Title: Arabidopsis thaliana NOF1 (Protein NUCLEOLAR FACTOR 1)

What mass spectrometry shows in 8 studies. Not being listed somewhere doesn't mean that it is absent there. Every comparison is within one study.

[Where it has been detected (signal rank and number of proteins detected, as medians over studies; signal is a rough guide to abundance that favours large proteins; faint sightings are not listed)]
- whole plant: no. 2500 of 8300 (2 studies, 2200 to 2800)
- root: no. 3300 of 7100 (2 studies, 3200 to 3500)

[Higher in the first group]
- Arabidopsis thaliana suspension cell cultures | phosphate vs phosphate-starved | 3x (n=4)
- Arabidopsis thaliana suspension cell cultures | phosphite vs phosphate-starved | 2.5x (n=4)
- roots of 11-day-old Arabidopsis thaliana seedlings | 10 mM KNO3 vs 1 mM KNO3, in anac mutant | 1.6x (n=3)
- seeds of Arabidopsis thaliana accession Cvi-0 vs seeds of Arabidopsis thaliana accession Col-0 | Cvi-0 vs Col-0, imbibed seeds, polysomal fraction | 2.4x (n=3)
- 12-day-old Arabidopsis thaliana seedlings | snap33-1 mutant vs wild type | 2.2x (n=3)

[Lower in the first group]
- Arabidopsis thaliana Col-0 plants | nitrogen starvation vs control with nitrogen | 2.7x (n=4)
- Arabidopsis thaliana plants | nitrogen starvation vs control with nitrogen, in atg5 knockout | 3.4x (n=4)
- Arabidopsis thaliana plants | nitrogen starvation vs control with nitrogen, in atg7 knockout | 3.3x (n=4)

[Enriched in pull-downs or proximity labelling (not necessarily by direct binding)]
- click-enriched newly synthesized proteins from Arabidopsis thaliana seedlings | AHA-labelled click enrichment vs no-AHA control | quantified only in AHA unstressed (n=4)